== Alpha-soluble NSF attachment protein (NAPA) in Macaca mulatta ==

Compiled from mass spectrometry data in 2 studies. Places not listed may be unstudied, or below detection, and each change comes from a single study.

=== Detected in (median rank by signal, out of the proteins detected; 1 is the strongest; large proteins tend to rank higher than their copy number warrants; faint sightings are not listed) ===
• supramarginal gyrus [rank 500 of 6200 (1 study)]
• hippocampus [rank 540 of 5800 (1 study)]
• pituitary gland [rank 600 of 7200 (1 study)]
• superior temporal gyrus [rank 670 of 6000 (1 study)]
• thymus [rank 730 of 6800 (1 study)]
• hypothalamus [rank 720 of 6100 (1 study)]
• frontal pole [rank 720 of 6000 (1 study)]
• lung [rank 810 of 6200 (1 study)]
• adrenal gland [rank 870 of 7100 (1 study)]
• spleen [rank 890 of 6400 (1 study)]
• stomach [rank 970 of 6600 (1 study)]
• cecum [rank 970 of 6500 (1 study)]
• carotid artery [rank 810 of 4500 (1 study)]
• skin of back [rank 960 of 5300 (1 study)]
• duodenum [rank 1000 of 5900 (1 study)]
• femoral vein [rank 780 of 3300 (1 study)]
• kidney [rank 1100 of 5900 (1 study)]
• aortic arch [rank 1100 of 4800 (1 study)]
• dorsolateral prefrontal cortex [rank 510 of 1100 (1 study)]
• primary visual cortex [rank 540 of 1200 (1 study)]
• entorhinal cortex [rank 560 of 1300 (1 study)]
• liver [rank 1100 of 4900 (1 study)]
• femoral artery [rank 970 of 3500 (1 study)]
• pancreas [rank 1200 of 5300 (1 study)]
• ovary [rank 1200 of 4400 (1 study)]
• skeletal muscle [rank 890 of 2000 (1 study)]
• ileocecum [rank 1500 of 5300 (1 study)]
• fallopian tube [rank 1700 of 6400 (1 study)]
• facial skin [rank 1200 of 3400 (1 study)]
• thyroid gland [rank 1500 of 5000 (1 study)]
• uterus [rank 1500 of 4800 (1 study)]
• heart [rank 1700 of 3300 (1 study)]